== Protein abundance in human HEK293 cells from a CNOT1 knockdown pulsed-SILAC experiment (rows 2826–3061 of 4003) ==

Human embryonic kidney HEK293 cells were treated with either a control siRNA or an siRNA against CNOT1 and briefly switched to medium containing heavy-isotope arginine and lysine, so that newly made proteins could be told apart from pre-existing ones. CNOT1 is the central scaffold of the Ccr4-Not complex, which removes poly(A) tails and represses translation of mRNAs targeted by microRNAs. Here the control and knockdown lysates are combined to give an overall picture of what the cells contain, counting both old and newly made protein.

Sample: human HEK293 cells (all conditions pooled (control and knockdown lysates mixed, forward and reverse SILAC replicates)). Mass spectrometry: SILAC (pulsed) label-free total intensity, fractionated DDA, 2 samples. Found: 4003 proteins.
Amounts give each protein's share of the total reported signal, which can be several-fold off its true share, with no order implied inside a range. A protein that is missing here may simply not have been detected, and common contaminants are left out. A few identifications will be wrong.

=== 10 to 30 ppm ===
Alanine--tRNA ligase, mitochondrial (AARS2); 3-ketoacyl-CoA thiolase, mitochondrial (ACAA2); Acyl-coenzyme A thioesterase 1 (ACOT1/ACOT2); Fatty acid CoA ligase Acsl3 (ACSL3); Probable inactive tRNA-specific adenosine deaminase-like protein 3 (ADAT3); 2-aminoethanethiol dioxygenase (ADO); Glycogen debranching enzyme (AGL); Protein ELYS (AHCTF1); E3 ubiquitin-protein ligase AMFR (AMFR); Anaphase-promoting complex subunit 16 (ANAPC16); AP-1 complex subunit mu-1 (AP1M1); Damage-control phosphatase ARMT1 (ARMT1); Aryl hydrocarbon receptor nuclear translocator (ARNT); Activating signal cointegrator 1 complex subunit 1 (ASCC1); Aspartyl/asparaginyl beta-hydroxylase (ASPH); Cyclic AMP-dependent transcription factor ATF-7 (ATF7); Autophagy-related protein 16-1 (ATG16L1); V-type proton ATPase subunit F (ATP6V1F); Breast cancer anti-estrogen resistance protein 1 (BCAR1); B-cell lymphoma/leukemia 10 (BCL10); BET1-like protein (BET1L); Biogenesis of lysosome-related organelles complex 1 subunit 2 (BLOC1S2); TATA-binding protein-associated factor 172 (BTAF1); UPF0449 protein C19orf25 (C19orf25); Uncharacterized protein C1orf122 (C1orf122); Calmodulin-regulated spectrin-associated protein 1 (CAMSAP1); Capping protein, Arp2/3 and myosin-I linker protein 2 (CARMIL2); Coiled-coil domain-containing protein 137 (CCDC137); Cyclin-dependent kinase 6 (CDK6); Chromodomain-helicase-DNA-binding protein 1-like (CHD1L).
Chromodomain-helicase-DNA-binding protein 7 (CHD7); Chitinase domain-containing protein 1 (CHID1); ATP-dependent clpX-like chaperone, mitochondrial (CLPX); Bifunctional coenzyme A synthase (COASY); Conserved oligomeric Golgi complex subunit 3 (COG3); COMM domain-containing protein 6 (COMMD6); Cleavage and polyadenylation specificity factor subunit 3 (CPSF3); Rootletin (CROCC); Quinone oxidoreductase-like protein 1 (CRYZL1); Catenin beta-1 (CTNNB1); Cathepsin D (CTSD); Lipoamide acyltransferase component of branched-chain alpha-keto acid dehydrogenase complex, mitochondrial (DBT); DDX31; Probable ATP-dependent RNA helicase DDX49 (DDX49); Microprocessor complex subunit DGCR8 (DGCR8); Dehydrogenase/reductase SDR family member 7 (DHRS7); Pre-mRNA-splicing factor ATP-dependent RNA helicase DHX16 (DHX16); Deoxyribonuclease-2-alpha (DNASE2); Aspartyl aminopeptidase (DNPEP); UDP-N-acetylglucosamine--dolichyl-phosphate N-acetylglucosaminephosphotransferase (DPAGT1); Developmentally-regulated GTP-binding protein 2 (DRG2); tRNA-dihydrouridine(16/17) synthase [NAD(P)(+)]-like (DUS1L); Endothelin-converting enzyme 1 (ECE1); EH domain-containing protein 4 (EHD4); Etoposide-induced protein 2.4 homolog (EI24); Eukaryotic translation initiation factor 1 (EIF1); Translation initiation factor eIF2B subunit epsilon (EIF2B5); Ergosterol biosynthetic protein 28 homolog (ERG28); Fumarylacetoacetase (FAH); Protein NOXP20 (FAM114A1).
Constitutive coactivator of peroxisome proliferator-activated receptor gamma (FAM120B); Soluble lamin-associated protein of 75 kDa (FAM169A); Protein FAM184A (FAM184A); Protein FAM8A1 (FAM8A1); FK506-binding protein-like (FKBPL); pre-rRNA 2'-O-ribose RNA methyltransferase FTSJ3 (FTSJ3); GRB2-associated-binding protein 1 (GAB1); Galactokinase (GALK1); Rab GDP dissociation inhibitor alpha (GDI1); Glutamine--fructose-6-phosphate aminotransferase [isomerizing] 1 (GFPT1); ADP-ribosylation factor-binding protein GGA2 (GGA2); DNA replication complex GINS protein PSF1 (GINS1); Glycolipid transfer protein (GLTP); Geminin (GMNN); GMP reductase 2 (GMPR2); Guanine nucleotide-binding protein G(I)/G(S)/G(T) subunit beta-2 (GNB2); Guanine nucleotide-binding protein-like 1 (GNL1); Glucosamine-6-phosphate deaminase 1 (GNPDA1); Glycerol-3-phosphate dehydrogenase 1-like protein (GPD1L); Protein Aster-A (GRAMD1A); Glycogenin-1 (GYG1); HCLS1-associated protein X-1 (HAX1); Protein HGH1 homolog (HGH1); Huntingtin-interacting protein 1 (HIP1); Heterochromatin protein 1-binding protein 3 (HP1BP3); Serine protease HTRA2, mitochondrial (HTRA2); Little elongation complex subunit 2 (ICE2); Inverted formin-2 (INF2); Integrator complex subunit 3 (INTS3); Integrator complex subunit 7 (INTS7).
Importin-4 (IPO4); Isochorismatase domain-containing protein 1 (ISOC1); Pre-mRNA-splicing factor ISY1 homolog (ISY1); KICSTOR complex protein ITFG2 (ITFG2); Isovaleryl-CoA dehydrogenase, mitochondrial (IVD); BTB/POZ domain-containing adapter for CUL3-mediated RhoA degradation protein 3 (KCTD10); Uncharacterized protein KIAA1143 (KIAA1143); Kinesin-like protein KIF20A (KIF20A); Kinesin-like protein KIF2A (KIF2A); Kinesin-like protein KIF2C (KIF2C); Galectin-related protein (LGALSL); U6 snRNA-associated Sm-like protein LSm3 (LSM3); Putative RNA-binding protein Luc7-like 1 (LUC7L); Mannosyl-oligosaccharide 1,2-alpha-mannosidase IA (MAN1A1); Mitogen-activated protein kinase kinase kinase 2 (MAP3K2); Mitochondrial antiviral-signaling protein (MAVS); Myocyte-specific enhancer factor 2D (MEF2D); eEF1A lysine and N-terminal methyltransferase (METTL13); RNA N(6)-adenosine-methyltransferase METTL16 (METTL16); N(6)-adenosine-methyltransferase catalytic subunit METTL3 (METTL3); Protein MGARP (MGARP); Mitotic deacetylase-associated SANT domain protein (MIDEAS); MIF4G domain-containing protein (MIF4GD); DNA-3-methyladenine glycosylase (MPG); Double-strand break repair protein MRE11 (MRE11); rRNA methyltransferase 3, mitochondrial (MRM3); Large ribosomal subunit protein uL13m (MRPL13); Large ribosomal subunit protein bL34m (MRPL34); Large ribosomal subunit protein mL54 (MRPL54); Male-specific lethal 1 homolog (MSL1).
Protein MTSS 2 (MTSS2); E3 ubiquitin-protein ligase MYCBP2 (MYCBP2); NEDD4-binding protein 1 (N4BP1); Nuclear cap-binding protein subunit 3 (NCBP3); Neutral cholesterol ester hydrolase 1 (NCEH1); Nuclear distribution protein nudE homolog 1 (NDE1); NADH dehydrogenase [ubiquinone] 1 alpha subcomplex subunit 12 (NDUFA12); Acyl carrier protein, mitochondrial (NDUFAB1); NADH dehydrogenase [ubiquinone] 1 alpha subcomplex assembly factor 3 (NDUFAF3); NADH dehydrogenase [ubiquinone] iron-sulfur protein 5 (NDUFS5); Peptide-N(4)-(N-acetyl-beta-glucosaminyl)asparagine amidase (NGLY1); Neugrin (NGRN); NHS-like protein 1 (NHSL1); Glucocorticoid receptor (NR3C1); Kinetochore protein Nuf2 (NUF2); Nuclear pore complex protein Nup155 (NUP155); Protein O-GlcNAcase (OGA); Mitochondrial inner membrane protein OXA1L (OXA1L); Prolyl 4-hydroxylase subunit alpha-2 (P4HA2); Proteasomal ATPase-associated factor 1 (PAAF1); Poly(A) polymerase gamma (PAPOLG); Phosphatidylinositol 4-phosphate 3-kinase C2 domain-containing subunit alpha (PIK3C2A); DNA-directed RNA polymerase I subunit RPA49 (POLR1E); Paraoxonase (PON2); Ribonuclease P protein subunit p29 (POP4); Protein regulator of cytokinesis 1 (PRC1); Prolyl endopeptidase-like (PREPL); PRKR-interacting protein 1 (PRKRIP1); Proline and serine-rich protein 2 (PROSER2); Pre-mRNA-splicing factor 38B (PRPF38B).
Phosphoribosyl pyrophosphate synthase-associated protein 2 (PRPSAP2); Proline-rich protein 12 (PRR12); Protein PRR14L (PRR14L); 26S proteasome non-ATPase regulatory subunit 14 (PSMD14); Proteasome assembly chaperone 2 (PSMG2); Phosphoserine phosphatase (PSPH); Phosphatidylserine synthase 2 (PTDSS2); Pseudouridylate synthase PUS7L (PUS7L); Paxillin (PXN); Ras-related protein Rab-18 (RAB18); Ras-related protein Rab-5B (RAB5B); Rab9 effector protein with kelch motifs (RABEPK); Ras-related protein Rap-1A (RAP1A); Ras GTPase-activating protein nGAP (RASAL2); RNA-binding protein 15 (RBM15); RNA-binding protein 34 (RBM34); Replication factor C subunit 2 (RFC2); Riboflavin kinase (RFK); Regulatory factor X-associated protein (RFXAP); RILP-like protein 1 (RILPL1); Regulator of microtubule dynamics protein 1 (RMDN1); E3 ubiquitin-protein ligase RNF113A (RNF113A); RING finger protein 122 (RNF122); E3 ubiquitin-protein ligase RNF181 (RNF181); Ribosome production factor 2 homolog (RPF2); Protein S100-A6 (S100A6); Sacsin (SACS); Sterile alpha motif domain-containing protein 1 (SAMD1); Histone deacetylase complex subunit SAP30 (SAP30); Scavenger receptor class B member 1 (SCARB1).
Selenocysteine lyase (SCLY); Protein transport protein Sec61 subunit alpha isoform 1 (SEC61A1); Selenoprotein F (SELENOF); Histone-lysine N-methyltransferase SETDB1 (SETDB1); SLC35A4 upstream open reading frame protein (SLC35A4); Probable RNA polymerase II nuclear localization protein SLC7A6OS (SLC7A6OS); Slit homolog 2 protein (SLIT2); SWI/SNF-related matrix-associated actin-dependent regulator of chromatin subfamily B member 1 (SMARCB1); Structural maintenance of chromosomes flexible hinge domain-containing protein 1 (SMCHD1); Nonsense-mediated mRNA decay factor SMG8 (SMG8); Small nuclear ribonucleoprotein F (SNRPF); Ankyrin repeat domain-containing protein SOWAHC (SOWAHC); Sperm-associated antigen 5 (SPAG5); Spastin (SPAST); Protein SPT2 homolog (SPTY2D1); Sequestosome-1 (SQSTM1); S1 RNA-binding domain-containing protein 1 (SRBD1); Protein SREK1IP1 (SREK1IP1); SLIT-ROBO Rho GTPase-activating protein 2 (SRGAP2); Serine/arginine-rich splicing factor 11 (SRSF11); Calcium-responsive transactivator (SS18L1); SS18-like protein 2 (SS18L2); STING ER exit protein (STEEP1); STE20/SPS1-related proline-alanine-rich protein kinase (STK39); Dolichyl-diphosphooligosaccharide--protein glycosyltransferase subunit STT3A (STT3A); Syntaxin-5 (STX5); STAGA complex 65 subunit gamma (SUPT7L); TGF-beta-activated kinase 1 and MAP3K7-binding protein 1 (TAB1); Transcription initiation factor TFIID subunit 6 (TAF6); TRPM8 channel-associated factor 1 (TCAF1).
Transcription elongation factor A protein-like 4 (TCEAL4); Trimethylguanosine synthase (TGS1); TLE family member 5 (TLE5); Transmembrane protein 237 (TMEM237); Trimeric intracellular cation channel type B (TMEM38B); Target of EGR1 protein 1 (TOE1); DNA topoisomerase 2-binding protein 1 (TOPBP1); Transformation/transcription domain-associated protein (TRRAP); Hamartin (TSC1); TSC22 domain family protein 2 (TSC22D2); tRNA-splicing endonuclease subunit Sen2 (TSEN2); Tubulin gamma-1 chain (TUBG1/TUBG2); Terminal uridylyltransferase 7 (TUT7); Ubiquitin-protein ligase E3A (UBE3A); UDP-glucose:glycoprotein glucosyltransferase 1 (UGGT1); BRCA1-A complex subunit RAP80 (UIMC1); Ubiquitin carboxyl-terminal hydrolase 16 (USP16); Vesicle-associated membrane protein 4 (VAMP4); Putative WAS protein family homolog 3 (WASH3P/WASH2P); tRNA (guanine-N(7)-)-methyltransferase non-catalytic subunit WDR4 (WDR4); Serine/threonine-protein kinase WNK2 (WNK2); Xyloside xylosyltransferase 1 (XXYLT1); Splicing factor YJU2 (YJU2); AN1-type zinc finger protein 5 (ZFAND5); Zinc finger protein with KRAB and SCAN domains 8 (ZKSCAN8); Zinc finger protein 629 (ZNF629).